Lymphatic vessel endothelial hyaluronic acid receptor 1 (LYVE1), Homo sapiens

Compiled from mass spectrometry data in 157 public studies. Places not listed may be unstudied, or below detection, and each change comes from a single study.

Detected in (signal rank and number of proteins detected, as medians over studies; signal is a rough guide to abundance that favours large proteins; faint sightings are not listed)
urine: #150 of 810 (14 studies, middle half 120 to 240)
IVF culture medium: #58 of 88 (1 study)
amniotic fluid: #260 of 1700 (2 studies, 240 to 280)
synovial membrane: #540 of 7000 (1 study)
surgical drain fluid: #370 of 1700 (1 study)
drain fluid: #350 of 1500 (1 study)
cardiac endothelial cells: #920 of 8400 (1 study)
kidney endothelial cells: #980 of 8500 (1 study)
lung endothelial cells: #1000 of 8500 (1 study)
cerebrospinal fluid: #310 of 750 (23 studies, middle half 260 to 350)
blood plasma: #260 of 460 (25 studies, middle half 240 to 290)
blood serum: #250 of 440 (13 studies, middle half 220 to 270)
lymph node perfusate: #470 of 1500 (1 study)
blood: #400 of 950 (1 study)
dermal interstitial fluid: #480 of 1300 (1 study)
synovial fluid: #300 of 490 (1 study)
skull: #830 of 3300 (1 study)
aqueous humor: #480 of 1100 (3 studies, 480 to 510)
follicular fluid: #470 of 980 (1 study)
subcutaneous adipose tissue: #1200 of 3600 (2 studies, 1000 to 1400)
dermal microvascular endothelial cells: #1700 of 6500 (1 study)
breast: #2000 of 7300 (1 study)
mural thrombus: #1000 of 1700 (1 study)
endothelial colony forming cells: #2200 of 8300 (1 study)
meninges: #1400 of 3100 (1 study)
liver endothelial cells: #2400 of 8400 (1 study)
brain endothelial cells: #2400 of 8500 (1 study)
skeletal muscle: #1800 of 4900 (2 studies, 850 to 2800)
visceral adipose tissue: #1200 of 2000 (2 studies, 1000 to 1500)
mitral valve: #1600 of 3000 (1 study)
skull bone marrow: #2000 of 4300 (1 study)
lung: #2800 of 8300 (2 studies, 2400 to 3300)
colon: #2200 of 4800 (3 studies, 1500 to 2800)
skin: #2100 of 4300 (2 studies, 1200 to 2900)
metastatic pancreatic ductal adenocarcinoma tumor: #2700 of 7000 (1 study)
infrarenal aorta: #1600 of 2300 (1 study)
thoracic aorta: #2700 of 6800 (1 study)
placenta: #1600 of 2500 (1 study)
anus: #1600 of 2600 (1 study)
myocardium: #2500 of 6000 (1 study)
ovary: #1600 of 2300 (1 study)
liver: #2600 of 5600 (7 studies, 2100 to 4100)
carotid atherosclerotic plaque: #2300 of 4400 (1 study)
vertebra: #2700 of 5700 (1 study)
iPSC-derived macrophages: #3800 of 9100 (1 study)
heart: #2700 of 4200 (1 study)
melanoma: #3700 of 7300 (1 study)
left ventricle: #3300 of 5800 (2 studies, 2700 to 3900)
cerebral cortex: #3300 of 5500 (1 study)
umbilical vein endothelial cells: #3600 of 6500 (1 study)
pleura: #3400 of 5500 (1 study)
choroid plexus organoids: #3600 of 6300 (1 study)
placenta barrier model: #3900 of 7000 (1 study)
right atrium: #3600 of 5300 (1 study)
aortic endothelial cells: #4600 of 8600 (1 study)
vertebra bone marrow: #3700 of 5400 (1 study)
pelvis: #3700 of 5400 (1 study)
left atrium: #3700 of 5300 (1 study)
liver sinusoidal endothelial cells: #4200 of 6800 (1 study)
pelvis bone marrow: #3800 of 5500 (1 study)
HUVEC: #4900 of 7700 (2 studies, 3700 to 6100)
blood outgrowth endothelial cells: #5100 of 8300 (1 study)
ovarian tumor: #6000 of 8900 (1 study)
colorectal tumor: #6900 of 10000 (1 study)

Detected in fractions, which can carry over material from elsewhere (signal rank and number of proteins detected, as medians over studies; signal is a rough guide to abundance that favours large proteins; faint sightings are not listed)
blood plasma, perchloric acid-soluble fraction: #35 of 660 (1 study)
blood plasma, depleted of abundant proteins: #170 of 860 (15 studies, middle half 140 to 190)
blood serum, depleted of abundant proteins: #170 of 870 (7 studies, 62 to 210)
blood plasma, extracellular vesicles: #200 of 930 (1 study)
cerebrospinal fluid, depleted of abundant proteins: #310 of 1500 (2 studies, 220 to 410)
amniotic fluid, depleted of abundant proteins (Homo sapiens with Human cytomegalovirus): #270 of 960 (1 study)

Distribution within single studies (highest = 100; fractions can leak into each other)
fractions of blood plasma: depleted of abundant proteins 100, whole 77, extracellular vesicles 40

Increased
MIS-C acute stage vs febrile viral infection — blood plasma of children — 1.8-fold (n=16)
4 months after COVID-19 vs acute phase — serum from human adults depleted of abundant proteins — 1.6-fold (n=16)
ARDS vs healthy controls — serum from human adults — 2-fold (n=5)
late-stage vs early-stage model — bioprinted 3D vascularized placenta barrier tissue models made from primary human trophoblasts and stroma cells — 3.2-fold (n=3)
recipients 4 weeks after transplantation vs donors before transplantation — urine of people in living kidney transplantation — 3-fold (n=23)
recipients 1 year after transplantation vs donors before transplantation — urine of people in living kidney transplantation — 3.5-fold (n=4)

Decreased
myelomeningocele vs healthy fetuses — amniotic fluid supernatant from human fetal pregnancies — 1.6-fold (n=18)
toxin-negative S. Typhi infection at diagnosis vs baseline before infection — immunodepleted blood plasma of adult volunteers in a typhoid challenge study — 1.6-fold (n=10)
subacute spinal cord injury vs uninjured — blood plasma of adult humans — 1.5-fold (n=15)
COVID-19 patients vs healthy controls — high-abundance-protein-depleted serum from adult humans — 1.3-fold (n=7)
triple-negative breast tumor vs matched adjacent non-tumor tissue — surgically resected breast tissue from patients with triple-negative breast cancer — 7.5-fold (n=9)
colon tumour vs non-tumour mucosa — extracellular vesicles isolated from the interstitium of human colon tissue — 7.4-fold (n=10)
LPS (6 h) vs unstimulated — human iPSC-derived macrophages (KOLF2 line) differentiated in culture — 3.8-fold (n=3)
LPS (24 h) vs unstimulated — human iPSC-derived macrophages (KOLF2 line) differentiated in culture — 2.4-fold (n=3)
lung tumor vs normal tumor-adjacent tissue — lung tissue of non-small cell lung cancer patients — 3-fold (n=25)
2 days after wounding vs 1 day after wounding — full-thickness skin biopsies from leg wounds of healthy older adults — 1.9-fold (n=14)
7 days after wounding vs 1 day after wounding — full-thickness skin biopsies from leg wounds of healthy older adults — 2.2-fold (n=14)

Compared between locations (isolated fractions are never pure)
extracellular vesicles vs neat plasma — Homo sapiens blood plasma — 3.5-fold higher (n=2, technical repeats)
extracellular vesicles vs input CSF — Homo sapiens cerebrospinal fluid — 6-fold lower (n=2, technical repeats)
subacromial bursa vs supraspinatus tendon — Homo sapiens — 2.6-fold higher (n=7)
visceral vs subcutaneous adipose tissue — Homo sapiens — 1.7-fold higher (n=32)

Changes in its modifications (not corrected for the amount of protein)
K271 ubiquitylation (GlyGly on lysine) (Q9Y5Y7): atrial fibrillation vs sinus rhythm — left atrial appendage tissue of patients undergoing cardiac valve surgery — 2.2-fold lower (n=3)